# 4-Hydroxysphinganine

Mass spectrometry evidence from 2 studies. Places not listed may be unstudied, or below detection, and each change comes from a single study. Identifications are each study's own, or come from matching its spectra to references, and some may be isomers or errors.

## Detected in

- mother bulb (Corydalis yanhusuo) — 1 study
- son bulb (Corydalis yanhusuo) — 1 study
- cultured cells (Trypanosoma brucei brucei) — 1 study

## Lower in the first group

- cultured bloodstream-form Trypanosoma brucei brucei strain 427 cells; MMV689028 (0.5 µM, 5 h) vs DMSO: 1.5-fold (n=4)